== Plasma lipids of sedentary adult female F344 rats, negative-mode LC-MS ==

Six-month-old female Fischer 344 rats served as sedentary controls in an exercise-training study. For eight weeks they were placed on a stationary treadmill for 15 minutes a day, five days a week. Plasma lipids were extracted with isopropanol and profiled by reversed-phase liquid chromatography–mass spectrometry in negative ion mode.

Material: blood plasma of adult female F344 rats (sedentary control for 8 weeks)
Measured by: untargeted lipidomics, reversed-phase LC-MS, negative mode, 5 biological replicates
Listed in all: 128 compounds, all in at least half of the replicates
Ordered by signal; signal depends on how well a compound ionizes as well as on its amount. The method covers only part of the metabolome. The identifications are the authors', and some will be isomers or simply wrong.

PC 18:0_20:4
LPC 18:0
PC 18:0_18:2
LPC 16:0
PC 16:0_18:2
PI 18:0_20:4
PC 18:0_22:6
LPC 20:4
LPC 18:2
SM 42:1;O2
PC 16:0_18:1
PC 38:6
Cholesterol sulfate
PC 16:0_20:1 or PC 18:0_18:1
LPC 18:1
SM 34:1;O2
PI 18:0_18:2
PC 16:0_22:5 or PC 18:1_20:4
Cer 42:1;O2
SM 40:1;O2
PC 18:0_20:3
SM 42:3;O2
SM 42:2;O2
PI 16:0_20:4
PC 18:1_18:2
PC 18:0_22:5
SM 40:2;O2
Cer 42:2;O2
PC 18:2_20:4
LPC 22:6
PC 16:0_16:0
FA 20:4
PC 17:0_20:4
SM 41:2;O2
PC 16:0_18:0
SM 36:1;O2
PC 18:2/18:2
PI 16:0_18:2
LPE 18:0
FA 22:6
LPE 20:0
Cer 40:1;O2
SM 34:2;O2
PE 18:0_20:4
PC O-16:0_20:4
PC 18:1_22:6
PE O-18:1/20:4
Cer 41:1;O2
PC 20:4_20:4
LPE 16:0
PC 19:0_20:4
PC 17:0_18:2
PI 18:1_20:4
PC 18:0_22:4
PC 16:1_18:2
PC 32:1
PC O-18:1/20:4
LPC 16:1
PC 16:0_20:5
PC 18:0_18:0
LPC 17:0
PE O-38:7
LPC 20:3
SM 38:1;O2
PC O-34:1
PC 16:0_18:3
PI 18:0_20:3
HexCer 40:1;O2
Sphingosine 1-phosphate
PC 16:1_20:4
PE O-16:1/20:4
PE O-40:7
LPE 20:4
PC O-16:1/20:4
LPE O-15:0
SM 40:0;O3
PS 18:0_20:4
PE O-18:2/20:4 or PE O-16:1/22:5
PI 18:0_22:6
PC 18:0_20:2
SM 36:2;O2
HexCer 41:1;O2
PC 14:0_18:2
HexCer 42:2;O2
LPC 22:5
Cer 42:0;O3
PE O-18:1/22:4
SM 43:2;O2
SM 44:2;O2
Cer 34:1;O2
PI 18:0_22:5
PE O-18:0_22:3
PC O-18:0_20:4
LPC 20:1
PC 14:0_20:4
PE O-20:0_20:4
PE 18:0_18:2
PC 15:0_20:4
LPC 14:0
PC 16:0_20:3
PI 18:1_18:2
PE O-16:1/22:4
PE 16:0_20:4
PC 20:4_22:6
FA 14:1;O
PE O-38:4
Cer 36:1;O2
LPC 20:5
FA 18:1;O2
PI 16:0_22:6
PC 20:0_20:4
FA 18:2;O2
LPE 22:6
PE O-18:0_22:4
PE 16:0_18:2
Cer 43:1;O2
HexCer 42:0;O3
PE 16:0_22:6
LPC 20:2
PC O-20:0_20:4
PS O-20:3/20:4
FA 20:5
PE 18:0_22:6
SM 34:0;O2
LPC 22:0
PE O-20:1_22:4
PE 38:5
PC 16:0_22:5

Arachidonoyl- and linoleoyl-containing phosphatidylcholines, the major lysophosphatidylcholines and PI 18:0_20:4 lead the list, along with sphingomyelins and ceramides with very-long-chain acyl groups. Peak areas depend on how well each class ionizes, so ranks across classes are not true amounts. Neutral lipids such as triacylglycerols and cholesteryl esters ionize poorly in this mode and do not appear among the listed lipids.